Atf1p (ATF1) in Candida albicans

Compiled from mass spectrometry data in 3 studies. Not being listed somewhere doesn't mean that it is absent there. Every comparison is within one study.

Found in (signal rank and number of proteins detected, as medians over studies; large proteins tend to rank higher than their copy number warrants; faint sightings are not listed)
• cultured cells — #2200 of 3600 (3 studies, 1000 to 2400)

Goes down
• Lee medium vs YNB minimal medium [Candida albicans SC5314 cells]: 2.1× (n=4)
• Spider medium vs YNB minimal medium [Candida albicans SC5314 cells]: 2.9× (n=4)
• gid5 deletion vs wild type [Candida albicans cells]: 1.7× (n=3)
• gid4 deletion vs wild type, before copper stress [Candida albicans cells]: 1.9× (n=3)
• gid4 deletion vs wild type, 15 min copper stress [Candida albicans cells]: 1.8× (n=3)
• gid4 deletion vs wild type, 60 min copper stress [Candida albicans cells]: 1.6× (n=2)